Title: Staphylococcus aureus SAOUHSC_01721 – UPF0297 protein SAOUHSC_01721 [Q2FXW0]

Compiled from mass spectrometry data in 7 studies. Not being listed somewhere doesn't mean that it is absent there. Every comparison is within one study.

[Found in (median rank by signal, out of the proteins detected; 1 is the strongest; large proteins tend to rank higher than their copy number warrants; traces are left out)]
  cultured cells — no. 410 of 1600 (6 studies, 220 to 680)

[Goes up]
  Staphylococcus aureus NCTC8325 cultures in Mueller-Hinton broth | stationary phase vs exponential phase | 2.7x (n=4)

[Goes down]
  ciprofloxacin-resistant Staphylococcus aureus (strain NCTC 8325 background) vs ciprofloxacin-sensitive Staphylococcus aureus (strain NCTC 8325 background) | ciprofloxacin-resistant vs ciprofloxacin-sensitive strain, both in TSB medium | 1.6x (n=3)
  Staphylococcus aureus USA300 JE2 strains grown in Mueller-Hinton broth | monensin-resistant mutant 3 vs susceptible parent strain | 1.4x (n=2)
  Staphylococcus aureus USA300 JE2 strains grown in Mueller-Hinton broth | monensin-resistant mutant 4 vs susceptible parent strain | 1.4x (n=2)

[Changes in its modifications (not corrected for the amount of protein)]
  T7 phosphorylation (Q2FXW0): Staphylococcus aureus NCTC 8325 cells | acidic pH 5.5 vs pH 7.4, wild type | 3.4x lower (n=4)